Proteome of whole jejunum tissue from adult C57BL/6J mice (rows 1–259 of 3634)

Segments of distal jejunum were taken from adult male C57BL/6J mice kept under germ-free or specific-pathogen-free conditions, and their proteins were measured by label-free SWATH mass spectrometry. The sample is the full thickness of the gut wall, so it contains the epithelial lining as well as the lamina propria, submucosa and muscle layers.

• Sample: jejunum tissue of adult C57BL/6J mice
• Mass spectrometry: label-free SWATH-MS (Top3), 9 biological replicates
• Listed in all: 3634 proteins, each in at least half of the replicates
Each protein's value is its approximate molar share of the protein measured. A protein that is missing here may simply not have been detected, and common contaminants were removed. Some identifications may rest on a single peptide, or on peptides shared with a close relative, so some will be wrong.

rank	symbol	description	abundance (%)
1	H4c1	Histone H4	2.3
2	Krt8	Keratin, type II cytoskeletal 8	1.4
3	Fabp6	Gastrotropin	1.4
4	Krt19	Keratin, type I cytoskeletal 19	1
5	Myl6	Myosin light polypeptide 6	0.78
6	Lgals2	Galectin-2	0.78
7	Atp5f1a	ATP synthase F(1) complex subunit alpha, mitochondrial	0.74
8	Atp5f1b	ATP synthase F(1) complex catalytic subunit beta, mitochondrial	0.64
9	Myh11	Myosin-11	0.63
10	Defa20	Alpha-defensin 20	0.62
11	Hba	Hemoglobin subunit alpha	0.59
12	Des	Desmin	0.59
13	Myl9	Myosin regulatory light polypeptide 9	0.58
14	Agr2	Anterior gradient protein 2 homolog	0.56
15	Myl6b	Myosin light chain 6B	0.53
16	Cnn1	Calponin-1	0.5
17	Prdx1	Peroxiredoxin-1	0.46
18	Ppia	Peptidyl-prolyl cis-trans isomerase A	0.44
19	Mdh2	Malate dehydrogenase, mitochondrial	0.43
20	Gapdh	Glyceraldehyde-3-phosphate dehydrogenase	0.42
21	Tagln	Transgelin	0.37
22	Slc25a5	ADP/ATP translocase 2	0.36
23	Eef1a1	Elongation factor 1-alpha 1	0.35
24	Aldh1b1	Aldehyde dehydrogenase X, mitochondrial	0.34
25	Pfn1	Profilin-1	0.33
26	H1-5	Histone H1.5	0.33
27	Oat	Ornithine aminotransferase, mitochondrial	0.32
28	Mylk	Myosin light chain kinase, smooth muscle	0.31
29	Ldha	L-lactate dehydrogenase A chain	0.31
30	Hsp90ab1	Heat shock protein HSP 90-beta	0.3
31	Txn	Thioredoxin	0.3
32	Hspa5	Endoplasmic reticulum chaperone BiP	0.29
33	Alb	Albumin	0.29
34	Flna	Filamin-A	0.27
35	Vil1	Villin-1	0.27
36	Calr	Calreticulin	0.26
37	Tkt	Transketolase	0.26
38	Hsp90b1	Endoplasmin	0.26
39	Lgals4	Galectin-4	0.26
40	Pkm	Pyruvate kinase PKM	0.26
41	P4hb	Protein disulfide-isomerase	0.26
42	Atp1a1	Sodium/potassium-transporting ATPase subunit alpha-1	0.25
43	Pdia3	Protein disulfide-isomerase A3	0.25
44	Ywhaz	14-3-3 protein zeta/delta	0.25
45	Anxa2	Annexin A2	0.25
46	Mtco2	Cytochrome c oxidase subunit 2	0.24
47	Tpm2	Tropomyosin beta chain	0.24
48	Mdh1	Malate dehydrogenase, cytoplasmic	0.23
49	Hspa8	Heat shock cognate 71 kDa protein	0.23
50	Tpm1	Tropomyosin alpha-1 chain	0.23
51	H1-4	Histone H1.4	0.22
52	Anpep	Aminopeptidase N	0.22
53	Ccdc25	Coiled-coil domain-containing protein 25	0.22
54	Hnrnpa2b1	Heterogeneous nuclear ribonucleoproteins A2/B1	0.22
55	Psap	Prosaposin	0.22
56	Krt20	Keratin, type I cytoskeletal 20	0.21
57	Cndp2	Cytosolic non-specific dipeptidase	0.21
58	Vim	Vimentin	0.2
59	Hbb-b1	Hemoglobin subunit beta-1	0.2
60	Hspe1	10 kDa heat shock protein, mitochondrial	0.2
61	Hnrnpk	Heterogeneous nuclear ribonucleoprotein K	0.2
62	Ckb	Creatine kinase B-type	0.19
63	Slc25a3	Solute carrier family 25 member 3	0.19
64	Eef2	Elongation factor 2	0.19
65	Rpsa	Small ribosomal subunit protein uS2	0.19
66	Anxa5	Annexin A5	0.19
67	Pkp3	Plakophilin-3	0.19
68	Lum	Lumican	0.18
69	Tagln2	Transgelin-2	0.18
70	Aldoa	Fructose-bisphosphate aldolase A	0.17
71	Hadh	Hydroxyacyl-coenzyme A dehydrogenase, mitochondrial	0.17
72	Maoa	Amine oxidase [flavin-containing] A	0.17
73	Atp5po	ATP synthase peripheral stalk subunit OSCP, mitochondrial	0.17
74	Dstn	Destrin	0.16
75	Rps25	Small ribosomal subunit protein eS25	0.16
76	Cdh17	Cadherin-17	0.16
77	Zg16	Zymogen granule membrane protein 16	0.16
78	Atp1b1	Sodium/potassium-transporting ATPase subunit beta-1	0.16
79	Cs	Citrate synthase, mitochondrial	0.16
80	Vdac2	Non-selective voltage-gated ion channel VDAC2	0.16
81	Lmna	Prelamin-A/C	0.16
82	Myh7b	Myosin-7B	0.16
83	Tgfbi	Transforming growth factor-beta-induced protein ig-h3	0.16
84	Rps18	Small ribosomal subunit protein uS13	0.15
85	Rplp2	Large ribosomal subunit protein P2	0.15
86	Csrp1	Cysteine and glycine-rich protein 1	0.15
87	Slc25a4	ADP/ATP translocase 1	0.15
88	Rps3	Small ribosomal subunit protein uS3	0.15
89	Anxa4	Annexin A4	0.15
90	Rack1	Small ribosomal subunit protein RACK1	0.15
91	Ppib	Peptidyl-prolyl cis-trans isomerase B	0.15
92	Rpl6	Large ribosomal subunit protein eL6	0.15
93	Cox4i1	Cytochrome c oxidase subunit 4 isoform 1, mitochondrial	0.15
94	Rps9	Small ribosomal subunit protein uS4	0.15
95	Sod1	Superoxide dismutase [Cu-Zn]	0.15
96	Myh14	Myosin-14	0.15
97	Hspd1	60 kDa heat shock protein, mitochondrial	0.15
98	Rpl13	Large ribosomal subunit protein eL13	0.15
99	Cps1	Carbamoyl-phosphate synthase [ammonia], mitochondrial	0.14
100	Serpinb1a	Leukocyte elastase inhibitor A	0.14
101	Naaladl1	Aminopeptidase NAALADL1	0.14
102	Aldob	Fructose-bisphosphate aldolase B	0.14
103	Cox6b1	Cytochrome c oxidase subunit 6B1	0.14
104	Rpl18	Large ribosomal subunit protein eL18	0.13
105	Hspa9	Stress-70 protein, mitochondrial	0.13
106	Mvp	Major vault protein	0.13
107	Col1a1	Collagen alpha-1(I) chain	0.13
108	Rpl27a	Large ribosomal subunit protein uL15	0.13
109	Rps16	Small ribosomal subunit protein uS9	0.13
110	Uqcrc1	Cytochrome b-c1 complex subunit 1, mitochondrial	0.13
111	Rps6	Small ribosomal subunit protein eS6	0.13
112	Col6a2	Collagen alpha-2(VI) chain	0.13
113	Myh9	Myosin-9	0.13
114	Tpi1	Triosephosphate isomerase	0.13
115	Nat10	RNA cytidine acetyltransferase	0.13
116	Aldh2	Aldehyde dehydrogenase, mitochondrial	0.13
117	Nherf1	Na(+)/H(+) exchange regulatory cofactor NHE-RF1	0.13
118	Ndufa4	Cytochrome c oxidase subunit NDUFA4	0.13
119	Myl12b	Myosin regulatory light chain 12B	0.13
120	Hnrnpu	Heterogeneous nuclear ribonucleoprotein U	0.13
121	Apoa1	Apolipoprotein A-I	0.13
122	Actbl2	Beta-actin-like protein 2	0.13
123	Rps4x	Small ribosomal subunit protein eS4	0.13
124	Rps3a	Small ribosomal subunit protein eS1	0.12
125	Cox5b	Cytochrome c oxidase subunit 5B, mitochondrial	0.12
126	Rpl27	Large ribosomal subunit protein eL27	0.12
127	Pdia6	Protein disulfide-isomerase A6	0.12
128	Acad9	Complex I assembly factor ACAD9, mitochondrial	0.12
129	Actn1	Alpha-actinin-1	0.12
130	Wdr1	WD repeat-containing protein 1	0.12
131	Rpl8	Large ribosomal subunit protein uL2	0.12
132	Hnrnpa3	Heterogeneous nuclear ribonucleoprotein A3	0.12
133	Gsto1	Glutathione S-transferase omega-1	0.12
134	Shmt1	Serine hydroxymethyltransferase, cytosolic	0.12
135	Rpl31	Large ribosomal subunit protein eL31	0.12
136	Tubb5	Tubulin beta-5 chain	0.12
137	Eno1	Alpha-enolase	0.12
138	Aco2	Aconitate hydratase, mitochondrial	0.12
139	Atp5mf	ATP synthase F(0) complex subunit f, mitochondrial	0.12
140	Rplp0	Large ribosomal subunit protein uL10	0.12
141	Rps28	Small ribosomal subunit protein eS28	0.12
142	Ckmt1	Creatine kinase U-type, mitochondrial	0.11
143	Pls1	Plastin-1	0.11
144	Rpl14	Large ribosomal subunit protein eL14	0.11
145	Rpl26	Large ribosomal subunit protein uL24	0.11
146	Slc3a2	Amino acid transporter heavy chain SLC3A2	0.11
147	Rpl10a	Large ribosomal subunit protein uL1	0.11
148	Glud1	Glutamate dehydrogenase 1, mitochondrial	0.11
149	Hnrnpc	Heterogeneous nuclear ribonucleoproteins C1/C2	0.11
150	Vcl	Vinculin	0.11
151	Fabp2	Fatty acid-binding protein, intestinal	0.11
152	Rps2	Small ribosomal subunit protein uS5	0.11
153	Etfb	Electron transfer flavoprotein subunit beta	0.11
154	Cox6c	Cytochrome c oxidase subunit 6C	0.11
155	Defa29	Alpha-defensin 29	0.11
156	Hadhb	Trifunctional enzyme subunit beta, mitochondrial	0.11
157	Rpl13a	Large ribosomal subunit protein uL13	0.11
158	Rpl4	Large ribosomal subunit protein uL4	0.11
159	Prdx5	Peroxiredoxin-5, mitochondrial	0.11
160	Vcp	Transitional endoplasmic reticulum ATPase	0.11
161	Atp5f1c	ATP synthase F(1) complex subunit gamma, mitochondrial	0.11
162	Rplp1	Large ribosomal subunit protein P1	0.11
163	Fabp4	Fatty acid-binding protein, adipocyte	0.11
164	Ran	GTP-binding nuclear protein Ran	0.11
165	H1-0	Histone H1.0	0.11
166	Flnc	Filamin-C	0.11
167	Vdac1	Non-selective voltage-gated ion channel VDAC1	0.1
168	Rps10	Small ribosomal subunit protein eS10	0.1
169	Krt18	Keratin, type I cytoskeletal 18	0.1
170	Col1a2	Collagen alpha-2(I) chain	0.1
171	Epcam	Epithelial cell adhesion molecule	0.1
172	Cox5a	Cytochrome c oxidase subunit 5A, mitochondrial	0.1
173	Prdx6	Peroxiredoxin-6	0.1
174	Rps14	Small ribosomal subunit protein uS11	0.1
175	Dld	Dihydrolipoyl dehydrogenase, mitochondrial	0.1
176	Taldo1	Transaldolase	0.1
177	Uqcrfs1	Cytochrome b-c1 complex subunit Rieske, mitochondrial	0.1
178	Rpl12	Large ribosomal subunit protein uL11	0.099
179	Pcbp1	Poly(rC)-binding protein 1	0.099
180	Gsn	Gelsolin	0.099
181	Pgm5	Phosphoglucomutase-like protein 5	0.099
182	Prdx2	Peroxiredoxin-2	0.099
183	Rpl5	Large ribosomal subunit protein uL18	0.099
184	Atp5f1d	ATP synthase F(1) complex subunit delta, mitochondrial	0.098
185	Rps8	Small ribosomal subunit protein eS8	0.098
186	Arpc4	Actin-related protein 2/3 complex subunit 4	0.098
187	Mif	Macrophage migration inhibitory factor	0.098
188	Ywhae	14-3-3 protein epsilon	0.098
189	Rps20	Small ribosomal subunit protein uS10	0.097
190	Myo1a	Unconventional myosin-Ia	0.097
191	Rps7	Small ribosomal subunit protein eS7	0.097
192	Aldh9a1	4-trimethylaminobutyraldehyde dehydrogenase	0.097
193	Rpl11	Large ribosomal subunit protein uL5	0.095
194	Rpl7	Large ribosomal subunit protein uL30	0.094
195	Rpl34	Large ribosomal subunit protein eL34	0.094
196	Pgd	6-phosphogluconate dehydrogenase, decarboxylating	0.094
197	Cfl1	Cofilin-1	0.093
198	Otc	Ornithine transcarbamylase, mitochondrial	0.092
199	Rps15a	Small ribosomal subunit protein uS8	0.092
200	Rps19	Small ribosomal subunit protein eS19	0.092
201	Fau	Ubiquitin-like FUBI-ribosomal protein eS30 fusion protein	0.092
202	Rpl23a	Large ribosomal subunit protein uL23	0.092
203	Got2	Aspartate aminotransferase, mitochondrial	0.091
204	Ezr	Ezrin	0.09
205	Eppk1	Epiplakin	0.09
206	Cavin1	Caveolae-associated protein 1	0.09
207	Cltc	Clathrin heavy chain 1	0.089
208	Ncl	Nucleolin	0.089
209	Eef1d	Elongation factor 1-delta	0.088
210	Gdi2	Rab GDP dissociation inhibitor beta	0.088
211	Tufm	Elongation factor Tu, mitochondrial	0.087
212	Prep	Prolyl endopeptidase	0.087
213	Ddost	Dolichyl-diphosphooligosaccharide--protein glycosyltransferase 48 kDa subunit	0.087
214	Lrrc59	Leucine-rich repeat-containing protein 59	0.087
215	Atp5me	ATP synthase F(0) complex subunit e, mitochondrial	0.087
216	Serpinb6	Serpin B6	0.087
217	Acaa2	3-ketoacyl-CoA thiolase, mitochondrial	0.087
218	Ak2	Adenylate kinase 2, mitochondrial	0.087
219	Rps26	Small ribosomal subunit protein eS26	0.087
220	Atp5pb	ATP synthase peripheral stalk subunit b, mitochondrial	0.087
221	Col6a1	Collagen alpha-1(VI) chain	0.086
222	Arhgdia	Rho GDP-dissociation inhibitor 1	0.086
223	Actn4	Alpha-actinin-4	0.086
224	Pdlim1	PDZ and LIM domain protein 1	0.086
225	Actr2	Actin-related protein 2	0.085
226	Arrb2	Beta-arrestin-2	0.085
227	Atp5pd	ATP synthase peripheral stalk subunit d, mitochondrial	0.085
228	Park7	Parkinson disease protein 7 homolog	0.085
229	Ahcy	Adenosylhomocysteinase	0.084
230	Hnrnpm	Heterogeneous nuclear ribonucleoprotein M	0.084
231	Ganab	Neutral alpha-glucosidase AB	0.084
232	Pdlim7	PDZ and LIM domain protein 7	0.083
233	Lmnb1	Lamin-B1	0.083
234	Pabpc1	Polyadenylate-binding protein 1	0.083
235	Rpl30	Large ribosomal subunit protein eL30	0.083
236	Anxa6	Annexin A6	0.083
237	Rps12	Small ribosomal subunit protein eS12	0.083
238	Rps21	Small ribosomal subunit protein eS21	0.082
239	Dlst	Dihydrolipoyllysine-residue succinyltransferase component of 2-oxoglutarate dehydrogenase complex, mitochondrial	0.082
240	Olfml2b	Olfactomedin-like protein 2B	0.082
241	Pgk1	Phosphoglycerate kinase 1	0.081
242	Uba1	Ubiquitin-like modifier-activating enzyme 1	0.081
243	Tcp1	T-complex protein 1 subunit alpha	0.081
244	Acta1	Actin, alpha skeletal muscle	0.081
245	Dpysl2	Dihydropyrimidinase-related protein 2	0.081
246	Rpl7a	Large ribosomal subunit protein eL8	0.081
247	Msn	Moesin	0.08
248	Eif4a3	Eukaryotic initiation factor 4A-III	0.08
249	Pgam1	Phosphoglycerate mutase 1	0.08
250	Eef1b	Elongation factor 1-beta	0.079
251	Gstm1	Glutathione S-transferase Mu 1	0.079
252	Rpn1	Dolichyl-diphosphooligosaccharide--protein glycosyltransferase subunit 1	0.079
253	Hnrnpa1	Heterogeneous nuclear ribonucleoprotein A1	0.079
254	Srsf3	Serine/arginine-rich splicing factor 3	0.079
255	Idh3a	Isocitrate dehydrogenase [NAD] subunit alpha, mitochondrial	0.079
256	Pdia4	Protein disulfide-isomerase A4	0.079
257	Rpl22	Large ribosomal subunit protein eL22	0.078
258	Ndufs1	NADH-ubiquinone oxidoreductase 75 kDa subunit, mitochondrial	0.078
259	Ces2e	Pyrethroid hydrolase Ces2e	0.078

Epithelial markers such as keratins 8 and 19, galectin-2, villin and gastrotropin (the ileal bile acid-binding protein) sit near the top, alongside a clear smooth-muscle set (myosin-11, desmin, calponin-1, transgelin, smooth-muscle myosin light chain kinase) from the muscular wall. The Paneth-cell alpha-defensin 20 is also prominent. Hemoglobin and albumin reflect blood retained in the tissue.